## Protein composition of horse left atrial myocardium from control animals (rows 1–169 of 3051)

Myocardial biopsies were taken from the left atrium of horses without atrial fibrillation, which served as controls in a study of spontaneous atrial fibrillation in horses. Horses, like humans, develop this arrhythmia naturally, and the left atrium is central to its maintenance. Proteins were measured by label-free data-independent mass spectrometry.

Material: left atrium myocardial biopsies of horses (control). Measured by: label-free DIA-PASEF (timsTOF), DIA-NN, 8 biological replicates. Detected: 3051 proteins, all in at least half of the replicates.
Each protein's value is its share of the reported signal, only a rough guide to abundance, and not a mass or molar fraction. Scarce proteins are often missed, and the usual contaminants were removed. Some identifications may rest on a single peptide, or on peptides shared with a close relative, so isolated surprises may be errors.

1. HBB – Hemoglobin subunit beta [P02062] [3.5%]
2. CKM – creatine kinase [F7BR99] [2.9%]
3. MB – Myoglobin [P68082] [2.9%]
4. HBA – Hemoglobin subunit alpha [P01958] [2.7%]
5. ALB – Albumin [P35747] [1.9%]
6. CRYAB – Crystallin alpha B [F6SYI2] [1.6%]
7. MDH1 – Malate dehydrogenase 1 [A0A9L0S5Z4] [1.3%]
8. CS – Citrate synthase [F6XMS1] [1.3%]
9. MYL4 – Isoform of A0A9L0S8W3, Myosin light chain 4 [A0A9L0RBM2] [1.3%]
10. MDH2 – Malate dehydrogenase [F6TYW4] [1.3%]
11. TF – Serotransferrin [P27425] [1.3%]
12. GAPDH – Isoform of F6YV40, Glyceraldehyde-3-phosphate dehydrogenase [A0A9L0SCR2] [1.2%]
13. IGHM – Isoform of A0A3Q2H908, Immunoglobulin heavy constant mu [H9GZQ9] [1.1%]
14. HBA2 – Hemoglobin, alpha 2 [A0A3Q2I7K7] [1%]
15. ATP5F1A – ATP synthase subunit alpha [F6XUJ2] [1%]
16. PGAM2 – Isoform of A0A9L0TKB5, Phosphoglycerate mutase 2 [A0A9L0SBP2] [0.93%]
17. ENO3 – Isoform of F7C959, Enolase 3 [A0A9L0RNW0] [0.9%]
18. PGK1 – Isoform of A0A9L0R7R8, Phosphoglycerate kinase 1 [A0A9L0R1R5] [0.87%]
19. TPI1 – Triosephosphate isomerase [F6TZS9] [0.86%]
20. ATP5F1B – ATP synthase F1 subunit beta [A0A9L0TKA3] [0.84%]
21. A0A9L0TM00 – Ig-like domain-containing protein [0.79%]
22. IDH2 – Isocitrate dehydrogenase [A0A5F5PUT8] [0.78%]
23. GOT2 – Aspartate aminotransferase, mitochondrial [P08907] [0.75%]
24. APOA1 – Apolipoprotein A1 [A0A9L0RR06] [0.74%]
25. ALDOA – Isoform of A0A3Q2L254, Fructose-bisphosphate aldolase [A0A3Q2GTU4] [0.7%]
26. SUCLG1 – Isoform of A0A9L0SYT1, Succinate--CoA ligase [A0A3Q2GUM7] [0.68%]
27. A1BG – Alpha-1-B glycoprotein [F6VJR6] [0.65%]
28. ACO2 – Isoform of A0A9L0RDF4, Aconitate hydratase, mitochondrial [A0A3Q2HZD2] [0.64%]
29. PYGB – Alpha-1,4 glucan phosphorylase [F6ZD04] [0.63%]
30. CYCS – Cytochrome c [P00004] [0.62%]
31. LDHB – L-lactate dehydrogenase [A0A3Q2LJK9] [0.62%]
32. ACAA2 – Acetyl-CoA acyltransferase 2 [A0A3Q2HGP7] [0.57%]
33. PRDX6 – Peroxiredoxin-6 [F7AXI9] [0.53%]
34. PRDX2 – Peroxiredoxin 2 [F7BFT1] [0.49%]
35. CKB – Creatine kinase B [A0A9L0S9S1] [0.48%]
36. SOD2 – Isoform of A0A9L0S7T2, Superoxide dismutase [A0A5F5Q3G4] [0.45%]
37. COX4I1 – Cytochrome c oxidase subunit 4 [F6ZKC8] [0.42%]
38. TUBB4B – Tubulin beta chain [A0A3Q2H3R5] [0.42%]
39. GLO1 – Isoform of A0A9L0SIU8, Glyoxalase I [A0A9L0SSM0] [0.41%]
40. GOT1 – Aspartate aminotransferase, cytoplasmic [P08906] [0.41%]
41. PFKM – ATP-dependent 6-phosphofructokinase, muscle type [Q867C9] [0.41%]
42. LOC100058290 – glutathione transferase [A0A3Q2I9R9] [0.38%]
43. FH – Fumarate hydratase [A0A9L0TAV2] [0.38%]
44. LOC100050685 – Carboxylic ester hydrolase [A0A9L0SFT5] [0.37%]
45. DDT – Isoform of A0A9L0T8N9, D-dopachrome decarboxylase [F6VPI8] [0.37%]
46. DPYSL2 – Dihydropyrimidinase like 2 [A0A9L0SPS8] [0.37%]
47. HSPB1 – Heat shock protein family B (small) member 1 [A0A3Q2GTN6] [0.36%]
48. HSPE1 – 10 kDa heat shock protein, mitochondrial [A0A9L0SWR6] [0.36%]
49. DLD – Isoform of F6U3F1, Dihydrolipoamide dehydrogenase [A0A9L0SRJ5] [0.36%]
50. A0A9L0R9S5 – Ig-like domain-containing protein [0.36%]
51. CKMT2 – Isoform of F6X8T2, creatine kinase [A0A5F5PKR4] [0.35%]
52. ANXA6 – Annexin [F6W787] [0.35%]
53. SLC25A4 – Solute carrier family 25 member 4 [A0A9L0R3S6] [0.32%]
54. SPI2 – Alpha-1-antitrypsin [A0A5F5PRE7] [0.31%]
55. PPIA – Peptidyl-prolyl cis-trans isomerase [F6X6A6] [0.31%]
56. ACTG2 – Actin gamma 2, smooth muscle [A0A3Q2HBP5] [0.27%]
57. PEBP1 – Isoform of A0A9L0SYJ1, Phosphatidylethanolamine binding protein 1 [F6QXW2] [0.26%]
58. AHNAK – AHNAK nucleoprotein [A0A3Q2HJF2] [0.25%]
59. HSPB2 – Heat shock protein family B (small) member 2 [A0A9L0R5U7] [0.25%]
60. SRL – Sarcalumenin [F6WRB4] [0.24%]
61. SOD1 – Superoxide dismutase [Cu-Zn] [P00443] [0.24%]
62. ENO1 – Isoform of A0A3Q2IEM4, phosphopyruvate hydratase [A0A3Q2GSM3] [0.24%]
63. GPI – Glucose-6-phosphate isomerase [A0A9L0SXU9] [0.24%]
64. TUBA4A – Isoform of A0A9L0TMJ7, Tubulin alpha chain [A0A3Q2IBT8] [0.23%]
65. SERPINC1 – Isoform of A0A9L0S3J2, Serpin family C member 1 [A0A9L0S3A7] [0.23%]
66. PKM – Isoform of A0A3Q2I196, Pyruvate kinase [A0A5F5PZ03] [0.22%]
67. ECHS1 – Isoform of A0A9L0TSX4, Enoyl-CoA hydratase, short chain 1 [F6QV70] [0.22%]
68. NIPSNAP2 – Isoform of F6SCB6, Nipsnap homolog 2 [A0A9L0T026] [0.22%]
69. DLST – Dihydrolipoyllysine-residue succinyltransferase component of 2-oxoglutarate dehydrogenase complex, mitochondrial [A0A3Q2H146] [0.22%]
70. ACTB – Actin, cytoplasmic 1 [P60708] [0.22%]
71. ESD – Isoform of F6XS05, Esterase D [A0A9L0T766] [0.22%]
72. HSPA8 – Heat shock cognate 71 kDa protein [A2Q0Z1] [0.21%]
73. MYBPC3 – Myosin binding protein C3 [A0A3Q2GWG7] [0.21%]
74. MYL7 – Myosin light chain 7 [F6ZF97] [0.21%]
75. LDHA – Isoform of A0A9L0S7B8, L-lactate dehydrogenase [A0A3Q2LKR5] [0.2%]
76. FHL1 – Isoform of A0A9L0R1E1, Four and a half LIM domains 1 [A0A9L0S3Y0] [0.2%]
77. COX7A1 – Isoform of F7AKP1, Cytochrome c oxidase subunit 7A1 [A0A9L0RE49] [0.19%]
78. GSTA1 – Glutathione S-transferase alpha 1 [A0A9L0SD08] [0.19%]
79. IDH3G – Isocitrate dehydrogenase [A0A3Q2KVS3] [0.19%]
80. PRDX3 – Isoform of F6Z7J2, Peroxiredoxin 3 [A0A9L0T7K0] [0.19%]
81. HSP90AA1 – Heat shock protein HSP 90-alpha [Q9GKX7] [0.19%]
82. ETFB – Isoform of A0A9L0R4M4, Electron transfer flavoprotein subunit beta [A0A9L0SBU9] [0.19%]
83. LOC111767815 – Cytochrome b-c1 complex subunit 8 [A0A9L0R5M5] [0.19%]
84. CYC1 – Cytochrome c1 [A0A9L0R7C9] [0.19%]
85. CP – Ceruloplasmin [F6PQ46] [0.19%]
86. HSPA6 – Heat shock protein family A (Hsp70) member 6 [A0A3Q2HF81] [0.18%]
87. HSPD1 – Heat shock protein family D (Hsp60) member 1 [A0A9L0S8L8] [0.18%]
88. CSRP3 – Cysteine and glycine rich protein 3 [A0A9L0R9H3] [0.18%]
89. LGALS1 – Isoform of A0A9L0R105, Galectin 1 [A0A9L0RJM0] [0.18%]
90. AGL – Glycogen debranching enzyme [A8BQB4] [0.18%]
91. TPM4 – Tropomyosin alpha-4 chain [P02561] [0.18%]
92. IDH3A – Isoform of A0A9L0SWI4, Isocitrate dehydrogenase (NAD(+)) 3 catalytic subunit alpha [A0A9L0R0J2] [0.17%]
93. LOC100067869 – Isoform of F6XWM5, Peptidase S1 domain-containing protein [A0A5F5PPX0] [0.17%]
94. SUCLG2 – Isoform of A0A9L0T0C5, Succinate-CoA ligase GDP-forming subunit beta [A0A9L0R6G7] [0.17%]
95. LOC100060997 – Nipsnap homolog 3B [A0A9L0T788] [0.17%]
96. ACADM – Isoform of A0A3Q2HVF7, Medium-chain specific acyl-CoA dehydrogenase, mitochondrial [A0A3Q2H5D7] [0.17%]
97. COQ9 – Coenzyme Q9 [A0A9L0R204] [0.17%]
98. IDH3B – Isoform of A0A5F5PVE6, Isocitrate dehydrogenase [F7CXT7] [0.17%]
99. GNAI2 – Isoform of A0A9L0TJ76, G protein subunit alpha i2 [A0A5F5PNX1] [0.17%]
100. A2M – Alpha-2-macroglobulin [F6RI47] [0.16%]
101. ACTA1 – Actin alpha 1, skeletal muscle [F7CZ92] [0.16%]
102. HSPB6 – Heat shock protein family B (small) member 6 [A0A3Q2HPI8] [0.16%]
103. OGDH – Isoform of F6WSE2, Oxoglutarate dehydrogenase [A0A9L0RI99] [0.16%]
104. AKR1B1 – Isoform of A0A3Q2HCD2, Aldo-keto reductase family 1 member B [F7DMQ3] [0.16%]
105. UQCRFS1 – Cytochrome b-c1 complex subunit Rieske, mitochondrial [F6QGE9] [0.16%]
106. CDC42 – Isoform of A0A9L0SM89, Cell division cycle 42 [A0A9L0SD60] [0.16%]
107. ZNF473 – Zinc finger protein 473 [A0A9L0RJC3] [0.16%, seen in 7 of 8]
108. MYOM1 – Isoform of A0A9L0SLX0, Myomesin 1 [A0A3Q2HQT8] [0.16%]
109. PRDX1 – Peroxiredoxin-1 [F6S6J4] [0.16%]
110. PARK7 – Isoform of A0A9L0SBB9, protein deglycase [F6WPB4] [0.16%]
111. ATP2A2 – Isoform of Q257U4, Calcium-transporting ATPase [A0A3Q2L6L9] [0.16%]
112. ATP5IF1 – ATP synthase F1 subunit epsilon [F6ZXT0] [0.15%]
113. VDAC1 – Isoform of A0A9L0RQ54, Voltage dependent anion channel 1 [A0A3Q2IA99] [0.15%]
114. HRG – Histidine rich glycoprotein [F6ZI35] [0.15%]
115. SDHA – Isoform of A0A3Q2LMT8, Succinate dehydrogenase complex flavoprotein subunit A [A0A9L0S5W9] [0.15%]
116. DBI – Diazepam binding inhibitor, acyl-CoA binding protein [A0A5F5PJZ0] [0.15%]
117. COX5A – Isoform of A0A5F5Q0G4, Cytochrome c oxidase subunit 5A, mitochondrial [A0A5F5Q1P8] [0.15%]
118. CRAT – Isoform of A0A9L0RUL7, Carnitine O-acetyltransferase [A0A3Q2HIU6] [0.15%]
119. SELENBP1 – Methanethiol oxidase [A0A5F5PKV5] [0.14%]
120. ALDH2 – Aldehyde dehydrogenase, mitochondrial [P12762] [0.14%]
121. GLUD1 – Uncharacterized protein [A0A9L0TIU4] [0.14%]
122. WARS1 – Tryptophanyl-tRNA synthetase 1 [A0A9L0R368] [0.14%]
123. FTH1 – Ferritin heavy chain [Q8MIP0] [0.14%]
124. ATP5PB – Isoform of A0A9L0TAR1, ATP synthase peripheral stalk-membrane subunit b [A0A9L0R5Y3] [0.14%]
125. SGCG – Isoform of F6WMD3, Sarcoglycan gamma [A0A9L0RHI5] [0.14%, seen in 7 of 8]
126. GSN – Gelsolin [Q28372] [0.14%]
127. NDUFA4 – NDUFA4 mitochondrial complex associated [F6ZIP2] [0.14%]
128. TTC38 – Isoform of A0A9L0TIW2, Tetratricopeptide repeat domain 38 [A0A9L0R623] [0.14%]
129. HSPA1A – Isoform of A0A3Q2H231, Heat shock 70kDa protein 1A [A0A9L0RZP4] [0.13%]
130. PDHA1 – Pyruvate dehydrogenase E1 component subunit alpha [F6WQM7] [0.13%]
131. SMC1A – Structural maintenance of chromosomes protein [A0A5F5PWV0] [0.13%]
132. PGM1 – Isoform of F6X8Q2, Phosphoglucomutase 1 [A0A9L0RVL9] [0.13%]
133. ALDOC – Fructose-bisphosphate aldolase [A0A3Q2LD29] [0.13%]
134. TTR – Transthyretin [F6UL68] [0.13%]
135. ACAT1 – Acetyl-CoA acetyltransferase 1 [F7CE45] [0.13%]
136. PCNT – Isoform of A0A3Q2GS23, Pericentrin [A0A3Q2H1I5] [0.13%]
137. ACADVL – Acyl-CoA dehydrogenase very long chain [F6PJ47] [0.13%]
138. ALDH6A1 – Aldehyde dehydrogenase 6 family member A1 [A0A3Q2KSA1] [0.13%]
139. LOC100058329 – Glutathione S-transferase [F6Z2I7] [0.12%]
140. IDE – Isoform of A0A9L0RR82, Insulin degrading enzyme [A0A9L0RTX9] [0.12%]
141. COX5B – Cytochrome c oxidase subunit 5B [A0A3Q2HIK9] [0.12%]
142. LTBP1 – Isoform of F6W6E8, Latent transforming growth factor beta binding protein 1 [A0A3Q2I160] [0.12%]
143. TPM1 – Tropomyosin 1 [A0A3Q2GX84] [0.12%]
144. A0A3Q2H705 – Isoform of A0A3Q2LJM7, Ig-like domain-containing protein [0.12%]
145. MYOM2 – Isoform of F7AS17, Myomesin 2 [A0A3Q2I9B4] [0.12%]
146. PRDX5 – Peroxiredoxin 5 [A0A9L0T6K3] [0.12%]
147. ETFA – Isoform of A0A5F5PT04, Electron transfer flavoprotein subunit alpha [A0A3Q2HZB8] [0.12%]
148. ADIPOQ – Adiponectin, C1Q and collagen domain containing [F7DZE7] [0.12%]
149. ANXA2 – Isoform of A0A9L0RJG1, Annexin [A0A3Q2LPE6] [0.11%]
150. FKBP1A – Isoform of F6RAT7, peptidylprolyl isomerase [A0A5F5PZ95] [0.11%]
151. MYH6 – Isoform of F6Q903, Myosin heavy chain 6 [A0A5F5PP59] [0.11%]
152. HPX – Hemopexin [F6X1I8] [0.11%]
153. SUCLA2 – Isoform of A0A9L0S3T8, Succinate-CoA ligase ADP-forming subunit beta [A0A9L0RFQ2] [0.11%]
154. GSTO1 – Glutathione-dependent dehydroascorbate reductase [A0A5F5PNA8] [0.11%]
155. FLNC – Isoform of A0A3Q2HZB0, Filamin C [A0A5F5PG69] [0.11%]
156. SDHB – Isoform of A0A9L0SBP9, Succinate dehydrogenase [ubiquinone] iron-sulfur subunit, mitochondrial [F6TEX7] [0.11%]
157. EEF1A2 – Isoform of A0A9L0TMR8, Elongation factor 1-alpha [F6Q4R1] [0.11%]
158. TALDO1 – Transaldolase [F7BA40] [0.11%]
159. HIBCH – Isoform of F7CEN7, 3-hydroxyisobutyryl-CoA hydrolase [A0A5F5PM68] [0.11%]
160. CAT – Catalase [F7D854] [0.11%]
161. CRYZ – Crystallin zeta [F6WB51] [0.11%]
162. MYH7 – Myosin-7 [Q8MJU9] [0.11%]
163. LOC100059533 – Glutathione S-transferase [A0A9L0S861] [0.1%]
164. LOC100050835 – Cystatin domain-containing protein [A0A9L0RSQ7] [0.1%]
165. EEF1A1 – Elongation factor 1-alpha 1 [A2Q0Z0] [0.1%]
166. MT-ATP8 – ATP synthase F(0) complex subunit 8 [P48663] [0.1%]
167. A0A3Q2HMJ3 – Isoform of A0A3Q2I744, Ig-like domain-containing protein [0.1%]
168. P38029 – Alpha-1-antiproteinase 2 [0.1%]
169. CALM1 – Isoform of A0A9L0T6M4, Calmodulin 2 [A0A3Q2H7I8] [0.1%]

Haemoglobin, albumin, serotransferrin and immunoglobulin mu are prominent because the tissue holds blood. The remaining top proteins are dominated by muscle energy metabolism (creatine kinase, myoglobin, malate dehydrogenases, glycolytic enzymes), together with the atrial myosin light chain MYL4.